RPL36 (Large ribosomal subunit protein eL36) in Homo sapiens [Q9Y3U8] (entries 1 to 269 of 1078)

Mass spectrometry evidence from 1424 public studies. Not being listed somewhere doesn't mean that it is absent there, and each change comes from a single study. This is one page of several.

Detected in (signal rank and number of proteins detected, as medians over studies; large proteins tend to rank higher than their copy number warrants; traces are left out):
telencephalic organoids; rank 23 of 5900 (1 study)
double-positive cells; rank 51 of 5800 (1 study)
neurons; rank 59 of 5800 (1 study)
brain endothelial cells; rank 100 of 8500 (1 study)
pluripotent stem cells; rank 95 of 5600 (1 study)
lung endothelial cells; rank 120 of 8500 (1 study)
skin organoid epidermis; rank 110 of 7100 (1 study)
CD8+ CAR-T cells; rank 100 of 6400 (1 study)
kidney endothelial cells; rank 120 of 8500 (1 study)
SK-N-BE(2)-C cells; rank 98 of 4700 (1 study)
trophectoderm-like cells; rank 140 of 8600 (1 study)
MEG-01 cells; rank 130 of 7300 (2 studies, 49 to 210)
aortic smooth muscle cells; rank 110 of 5300 (1 study)
KM12C cells; rank 130 of 6800 (1 study)
cardiac endothelial cells; rank 150 of 8400 (1 study)
HEK293 Flp-In cells; rank 150 of 8400 (1 study)
IMR-90 cells; rank 140 of 7500 (1 study)
liver endothelial cells; rank 150 of 8400 (1 study)
blood outgrowth endothelial cells; rank 150 of 8300 (1 study)
HMEC-1 cells; rank 100 of 3300 (1 study)
KM12SM cells; rank 140 of 6700 (1 study)
hematopoietic stem cells; rank 100 of 3500 (1 study)
rectal cancer; rank 110 of 4000 (1 study)
OPM-2 cells; rank 160 of 8100 (1 study)
imBMEP-A cells; rank 110 of 3500 (1 study)
LP-1 cells; rank 170 of 8100 (1 study)
A375R cells; rank 150 of 5600 (1 study)
HEK293A cells; rank 130 of 4400 (1 study)
amniotic fluid cells; rank 100 of 2700 (1 study)
endothelial colony forming cells; rank 180 of 8300 (1 study)
BEAS-2B cells; rank 150 of 5100 (2 studies, 140 to 150)
LN-18 cells; rank 97 of 2300 (1 study)
HD-MB03 cells; rank 140 of 4300 (2 studies, 87 to 190)
HEL cells; rank 160 of 5500 (1 study)
glioma stem cells; rank 180 of 7000 (3 studies, 170 to 610)
intermediate monocytes; rank 140 of 4100 (1 study)
H1299 cells; rank 190 of 7300 (3 studies, 170 to 250)
teratoma; rank 140 of 3400 (1 study)
Huh7 cells (Homo sapiens with Zika virus); rank 100 of 1800 (1 study)
PSN1 cells; rank 220 of 8900 (1 study)
melanoma tumor; rank 130 of 2700 (1 study)
AC16 cells; rank 200 of 6500 (2 studies, 190 to 200)
iPSC-derived dopaminergic neurons; rank 230 of 8800 (1 study)
SK-MEL-2 cells; rank 200 of 6600 (1 study)
MFM223 and MDA-MB-231 cells; rank 210 of 6900 (1 study)
cholangiocytes; rank 220 of 7500 (1 study)
HK-2 cells; rank 180 of 4600 (2 studies, 110 to 240)
EA.hy926 cells; rank 230 of 7900 (2 studies, 140 to 330)
SK-MEL-147 cells; rank 240 of 8000 (1 study)
Huh7 cells (Homo sapiens with Dengue virus); rank 120 of 1800 (1 study)
skull bone marrow; rank 180 of 4300 (1 study)
Huh7 cells (Homo sapiens with Poliovirus); rank 120 of 1800 (1 study)
MD55A3 cells; rank 240 of 7700 (1 study)
LPS141 cells; rank 230 of 6600 (1 study)
DU145 cells; rank 220 of 6200 (2 studies, 220 to 230)
QBI-293 cells; rank 240 of 7000 (1 study)
BLM cells; rank 260 of 7700 (1 study)
exocrine pancreas; rank 220 of 5800 (2 studies, 120 to 330)
HBEC3-KT cells; rank 200 of 4600 (1 study)
mobilized peripheral blood CD34+ cells; rank 270 of 8300 (1 study)
A431 cells; rank 240 of 6200 (4 studies, 110 to 500)
OVCAR-3 cells; rank 260 of 7300 (3 studies, 220 to 1300)
Ramos cells; rank 200 of 4500 (5 studies, 43 to 610)
EGI-1 cells; rank 230 of 5800 (1 study)
oral squamous cell carcinoma; rank 210 of 4600 (1 study)
microglia; rank 260 of 7200 (1 study)
lymphoma cell lines; rank 300 of 9100 (1 study)
AML cells; rank 240 of 6000 (3 studies, 230 to 860)
H460 cells; rank 220 of 4800 (2 studies, 97 to 340)
1321N1 cells; rank 330 of 11000 (1 study)
LS180 cells; rank 340 of 11000 (1 study)
HAP1 cells; rank 280 of 7000 (12 studies, middle half 170 to 1100)
MelJuSo cells; rank 230 of 5000 (2 studies, 220 to 250)
iPSC-derived midbrain progenitor cells; rank 270 of 6700 (1 study)
HMy2.C1R cells; rank 290 of 7700 (1 study)
leukemic stem/progenitor cells; rank 300 of 7800 (1 study)
prostate cancer organoids; rank 290 of 7100 (1 study)
colon cancer cells; rank 270 of 6100 (1 study)
VL-17A cells; rank 270 of 6100 (1 study)
Burkitt lymphoma tumor; rank 240 of 4900 (1 study)
brain organoids (Homo sapiens with Oropouche virus); rank 250 of 5200 (1 study)
Flp-In 293 cells; rank 310 of 7700 (1 study)
SEM cells; rank 320 of 8100 (1 study)
melanoma; rank 300 of 7300 (3 studies, 240 to 1600)
diffuse intrinsic pontine glioma cells; rank 180 of 2600 (1 study)
lentoid bodies; rank 330 of 8700 (1 study)
A2780 cells; rank 290 of 6100 (4 studies, 160 to 1300)
NCI-H23 cells; rank 270 of 5400 (2 studies, 190 to 350)
SH-SY5Y cells; rank 310 of 7100 (14 studies, middle half 200 to 540)
adipose-derived stem cells; rank 210 of 3100 (1 study)
A375 cells; rank 280 of 5800 (15 studies, middle half 190 to 490)
lung adenocarcinoma cells; rank 280 of 5600 (3 studies, 270 to 300)
NCI-H2030 cells; rank 280 of 5600 (2 studies, 200 to 360)
ES-2 cells; rank 260 of 4800 (1 study)
NBL-S cells; rank 240 of 3900 (1 study)
blastocyst; rank 290 of 5800 (1 study)
induced hepatocytes; rank 300 of 5900 (1 study)
RCC4 cells; rank 310 of 6300 (1 study)
H441 cells; rank 340 of 7600 (3 studies, 340 to 1800)
NCI-H660 cells; rank 380 of 9500 (1 study)
MDA-MB-415 cells; rank 250 of 4000 (1 study)
neural stem cells; rank 370 of 8400 (2 studies, 200 to 530)
induced pluripotent stem cells; rank 340 of 7000 (20 studies, middle half 250 to 1600)
SK-BR-3 cells; rank 300 of 5600 (3 studies, 250 to 1500)
MV4-11 cells; rank 320 of 6300 (6 studies, 57 to 860)
cardiac microtissue; rank 230 of 3300 (1 study)
IGROV1 cells; rank 290 of 5200 (1 study)
SK-MEL-28 cells; rank 350 of 7000 (2 studies, 230 to 470)
tumor pericytes; rank 310 of 5600 (1 study)
143B cells; rank 280 of 4500 (1 study)
stratum corneum; rank 250 of 3500 (1 study)
Purkinje cells; rank 250 of 3400 (1 study)
embryonic stem cells; rank 360 of 7100 (6 studies, 52 to 1800)
Jurkat cells; rank 300 of 5000 (20 studies, middle half 210 to 750)
HT-29 cells; rank 360 of 7100 (6 studies, 140 to 2500)
SK-N-BE(2) cells; rank 360 of 6600 (2 studies, 74 to 640)
BJ-5ta cells; rank 360 of 6400 (1 study)
RD cells; rank 390 of 7700 (2 studies, 320 to 470)
HCT-15 cells; rank 340 of 5900 (2 studies, 190 to 500)
MUTZ-3 cells; rank 290 of 4200 (1 study)
intrahepatic cholangiocarcinoma cell lines; rank 230 of 2700 (1 study)
K562 cells; rank 350 of 5900 (23 studies, middle half 230 to 1300)
SUP-T1 cells; rank 240 of 2700 (2 studies, 57 to 410)
Huh7 cells; rank 370 of 6500 (14 studies, middle half 190 to 700)
CD4+ CAR-T cells; rank 320 of 5100 (1 study)
cytotrophoblast progenitor cells; rank 240 of 2900 (1 study)
HEK293 cells; rank 350 of 5700 (50 studies, middle half 220 to 610)
LS1034 cells; rank 410 of 7900 (1 study)
head and neck squamous cell carcinoma tumor; rank 450 of 9200 (1 study)
SNU-387 cells; rank 380 of 6300 (2 studies, 81 to 670)
C3A cells; rank 280 of 3400 (1 study)
UM-UC-3 cells; rank 350 of 5200 (1 study)
low-density neutrophils; rank 280 of 3200 (1 study)
hTERT RPE-1 cells; rank 420 of 7100 (3 studies, 280 to 1400)
T-REx-293 cells; rank 410 of 7100 (2 studies, 240 to 590)
SK-N-SH cells (Homo sapiens with West Nile virus); rank 280 of 3200 (1 study)
LGG275 astrocytoma cells; rank 360 of 5300 (1 study)
activated CD4+ T cells; rank 290 of 3400 (1 study)
iPSC-derived microglia; rank 410 of 6500 (3 studies, 370 to 1800)
BE(2)-C cells; rank 380 of 5400 (2 studies, 180 to 580)
Huh7 cells (Homo sapiens with MERS coronavirus); rank 430 of 6900 (1 study)
jejunal enteroids; rank 430 of 6700 (1 study)
vertebra bone marrow; rank 390 of 5400 (1 study)
NIH:OVCAR-3 cells; rank 370 of 4900 (1 study)
intestinal organoid monolayers (Homo sapiens with microbial community); rank 420 of 6300 (1 study)
HEK293T cells (Homo sapiens with Human immunodeficiency virus 1); rank 150 of 800 (1 study)
SU.86.86 cells; rank 470 of 7900 (1 study)
MCF10A cells; rank 360 of 4500 (10 studies, middle half 240 to 420)
SK-N-SH cells (Homo sapiens with Japanese encephalitis virus); rank 300 of 3200 (1 study)
OCI cells; rank 290 of 2900 (1 study)
MOLM-13 cells; rank 370 of 4800 (4 studies, 190 to 940)
LS174T cells; rank 370 of 4700 (2 studies, 340 to 400)
MIA PaCa-2 cells; rank 390 of 5100 (13 studies, middle half 300 to 780)
H9 embryonic stem cells; rank 370 of 4600 (1 study)
pancreas; rank 320 of 3600 (6 studies, 86 to 2500)
MOLT-16 cells; rank 320 of 3400 (1 study)
CD4+ T cells; rank 390 of 5200 (4 studies, 290 to 820)
Panc-1 cells; rank 400 of 5300 (9 studies, middle half 260 to 480)
OCI-AML3 cells; rank 360 of 4300 (3 studies, 320 to 1000)
PNT1A cells; rank 400 of 5300 (1 study)
SK-N-SH cells; rank 320 of 3300 (1 study)
Merkel cell carcinoma xenograft tumor (Homo sapiens with Mus musculus); rank 580 of 11000 (1 study)
LX-2 cells; rank 480 of 7300 (2 studies, 190 to 770)
H4 cells; rank 410 of 5100 (1 study)
HT-1080 cells; rank 400 of 5000 (5 studies, 59 to 650)
induced regulatory T cells; rank 340 of 3500 (1 study)
patient-derived tumoroids; rank 470 of 6600 (1 study)
HUVEC-CS cells; rank 450 of 5900 (1 study)
menstrual blood-derived mesenchymal stem cells; rank 210 of 1300 (1 study)
SW620 cells; rank 410 of 5000 (6 studies, 160 to 1500)
iPSC-derived podocytes; rank 340 of 3400 (1 study)
aortic endothelial cells; rank 460 of 6100 (2 studies, 110 to 810)
DLD-1 cells; rank 380 of 4200 (8 studies, middle half 320 to 480)
HL-60 cells; rank 400 of 4600 (6 studies, 110 to 1300)
duodenum; rank 230 of 1500 (1 study)
spleen; rank 340 of 3200 (1 study)
esophagus; rank 350 of 3400 (5 studies, 260 to 1200)
H292 cells; rank 240 of 1700 (1 study)
bone marrow mesenchymal progenitor cells; rank 350 of 3500 (1 study)
T cells; rank 380 of 4000 (5 studies, 77 to 1000)
olfactory neuroepithelial cells; rank 320 of 2900 (1 study)
HUVEC; rank 470 of 6000 (7 studies, 130 to 870)
SK-HEP-1 cells; rank 370 of 3600 (1 study)
iPSC-derived astrocytes; rank 500 of 6800 (4 studies, 250 to 2100)
HEK293T cells; rank 430 of 5100 (48 studies, middle half 260 to 720)
brain microvascular endothelial cells; rank 420 of 4900 (5 studies, 190 to 550)
WM239A cells; rank 520 of 7200 (1 study)
DAOY cells; rank 470 of 5900 (2 studies, 170 to 780)
JHOC-5 cells; rank 510 of 6900 (2 studies, 370 to 640)
choroid plexus organoids; rank 490 of 6300 (1 study)
MRC-5 cells; rank 370 of 3500 (3 studies, 300 to 1500)
umbilical vein endothelial cells; rank 400 of 4100 (6 studies, 230 to 610)
naive T cells; rank 450 of 5400 (1 study)
SW480 cells; rank 500 of 6500 (9 studies, middle half 370 to 610)
skin tumor; rank 500 of 6500 (1 study)
CCRF-CEM cells; rank 380 of 3600 (1 study)
A431/CCKBR cells; rank 370 of 3500 (1 study)
SW48 cells; rank 360 of 3400 (1 study)
liver sinusoidal endothelial cells; rank 520 of 6800 (1 study)
hepatic stellate cells; rank 500 of 6400 (1 study)
skin fibroblasts; rank 400 of 4100 (8 studies, middle half 290 to 660)
HCT116 cells; rank 460 of 5300 (33 studies, middle half 290 to 860)
gingival fibroblasts (Homo sapiens with Human alphaherpesvirus 1); rank 460 of 5200 (1 study)
gastric cancer cell lines; rank 550 of 7500 (1 study)
iPSC-derived endothelial cells; rank 520 of 6700 (1 study)
MM.1S cells; rank 480 of 5600 (8 studies, middle half 340 to 880)
PL45 cells; rank 320 of 2500 (1 study)
RPTEC/TERT1 cells; rank 370 of 3300 (2 studies, 350 to 390)
A549-ACE2 cells (Homo sapiens with Severe acute respiratory syndrome-related coronavirus); rank 480 of 5700 (1 study)
OVSAHO cells; rank 450 of 5000 (1 study)
NCI-H1975 cells; rank 480 of 5500 (2 studies, 240 to 710)
C1R cells; rank 310 of 2200 (1 study)
HPDE cells; rank 330 of 2500 (1 study)
P12-ICHIKAWA cells; rank 380 of 3300 (1 study)
RKO cells; rank 480 of 5200 (9 studies, middle half 420 to 840)
NCI-H1650 cells; rank 380 of 3300 (1 study)
H1688 cells; rank 310 of 2200 (1 study)
HaCaT cells; rank 320 of 2300 (10 studies, middle half 200 to 600)
HFE145 cells; rank 330 of 2400 (1 study)
Expi293F cells; rank 390 of 3400 (1 study)
OSU-CLL cells; rank 200 of 840 (1 study)
low-grade serous ovarian carcinoma cell lines; rank 500 of 5500 (1 study)
HPNE cells; rank 470 of 4900 (1 study)
cardiac fibroblasts; rank 380 of 3200 (2 studies, 280 to 490)
mesenchymal stem cells; rank 470 of 4800 (4 studies, 24 to 620)
KURAMOCHI cells; rank 490 of 5100 (1 study)
neuroepithelial stem cells; rank 390 of 3200 (1 study)
fibroblasts; rank 520 of 5700 (6 studies, 120 to 1500)
OCI-AML2 cells; rank 500 of 5200 (2 studies, 290 to 720)
AML blasts; rank 530 of 5800 (2 studies, 320 to 740)
DKFZ-BT40 cells; rank 520 of 5600 (1 study)
NT2-D1 cells; rank 490 of 4800 (1 study)
trophectoderm stem cells; rank 390 of 3000 (1 study)
macrophages; rank 420 of 3600 (2 studies, 160 to 690)
KYSE-270 cells; rank 640 of 8300 (1 study)
ACHN cells; rank 420 of 3400 (1 study)
pancreatic islets; rank 490 of 4700 (3 studies, 220 to 1000)
NLF cells; rank 430 of 3600 (1 study)
differentiated neurons; rank 400 of 3200 (1 study)
JSQ-3 cells; rank 410 of 3300 (1 study)
induced neurons; rank 550 of 5900 (5 studies, 180 to 1200)
HEK293T cells (Homo sapiens with Human immunodeficiency virus 2); rank 210 of 820 (1 study)
HepG2 cells; rank 560 of 5800 (21 studies, middle half 230 to 910)
SK-N-BE(2) cells (Homo sapiens with Human alphaherpesvirus 3); rank 550 of 5600 (1 study)
PC-3 cells; rank 600 of 6400 (9 studies, middle half 370 to 1200)
A549 cells; rank 590 of 6200 (31 studies, middle half 340 to 760)
SiHa cells; rank 280 of 1400 (1 study)
N/TERT keratinocytes; rank 510 of 4700 (1 study)
HSB-2 cells; rank 430 of 3300 (1 study)
liver metastasis; rank 630 of 7000 (1 study)
SIG-M5 cells; rank 570 of 5800 (1 study)
kidney organoids; rank 470 of 3800 (2 studies, 270 to 660)
HGEK-16 gingival keratinocytes (Homo sapiens with Aggregatibacter aphrophilus with Aggregatibacter actinomycetemcomitans); rank 440 of 3300 (1 study)
cultured cancer cells; rank 690 of 8300 (1 study)
KGN cells; rank 480 of 4100 (3 studies, 410 to 1000)
SD-1 cells; rank 570 of 5700 (1 study)
H1975 cells; rank 420 of 3000 (1 study)
D283 Med cells; rank 750 of 9600 (1 study)
THP-1 cells (Homo sapiens with Mycobacterium marinum); rank 420 of 3100 (1 study)
HFF-1 cells; rank 530 of 4700 (4 studies, 350 to 810)
patient-derived glioblastoma cells; rank 490 of 4100 (1 study)
PEER cells; rank 450 of 3400 (1 study)
hCMEC/D3 cells; rank 580 of 5500 (2 studies, 200 to 950)
SeAx cells; rank 460 of 3500 (1 study)
THP-1 cells; rank 520 of 4400 (20 studies, middle half 320 to 910)
THP-1 cells (Homo sapiens with Semliki Forest virus); rank 550 of 4900 (1 study)
mature monocyte-derived dendritic cells; rank 480 of 3800 (1 study)
colorectal adenoma; rank 560 of 5200 (2 studies, 330 to 800)
valve interstitial cells; rank 680 of 7600 (1 study)